Proteins co-immunoprecipitated with 1D4-tagged TMEM65 from human HEK293 cells

TMEM65 is an inner mitochondrial membrane protein needed for mitochondrial sodium/calcium exchange, which exports calcium from mitochondria. To find its binding partners, TMEM65 carrying a C-terminal 1D4 epitope tag was stably re-expressed at near-endogenous levels in TMEM65-knockout HEK293 cells. It was then immunoprecipitated with anti-1D4 beads. Pull-downs from knockout cells without the tagged protein served as the background control.

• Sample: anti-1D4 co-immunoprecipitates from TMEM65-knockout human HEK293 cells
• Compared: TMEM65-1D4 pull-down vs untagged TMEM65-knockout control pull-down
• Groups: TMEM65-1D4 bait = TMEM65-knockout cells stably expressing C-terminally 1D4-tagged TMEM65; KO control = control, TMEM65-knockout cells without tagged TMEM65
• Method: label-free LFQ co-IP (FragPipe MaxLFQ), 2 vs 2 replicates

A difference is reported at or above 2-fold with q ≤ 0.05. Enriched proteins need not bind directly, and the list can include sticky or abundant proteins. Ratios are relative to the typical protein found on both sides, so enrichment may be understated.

Of 50 proteins compared, 2 were enriched.

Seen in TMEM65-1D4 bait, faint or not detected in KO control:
gene	accession	name	replicates detected
TMEM65	Q6PI78	Transmembrane protein 65	2/2
AFG3L2	Q9Y4W6	Mitochondrial inner membrane m-AAA protease component AFG3L2	2/2

Besides the bait itself, the mitochondrial inner-membrane m-AAA protease subunit AFG3L2 was recovered only with tagged TMEM65, which fits TMEM65's location in the inner membrane. The proposed exchanger NCLX was not among the significantly enriched proteins.